== CTHT_0027640 (TBP-associated factor 6) in Chaetomium thermophilum [G0S770] ==

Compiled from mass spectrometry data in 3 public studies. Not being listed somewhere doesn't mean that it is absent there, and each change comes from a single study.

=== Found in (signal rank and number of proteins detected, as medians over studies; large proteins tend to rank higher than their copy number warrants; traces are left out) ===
cultured cells | #820 of 5000 (1 study)
mycelium | #1500 of 3700 (1 study)

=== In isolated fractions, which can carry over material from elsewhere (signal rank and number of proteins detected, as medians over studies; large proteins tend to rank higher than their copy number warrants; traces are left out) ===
cultured cells, high-molecular-weight SEC fractions | #650 of 3000 (1 study)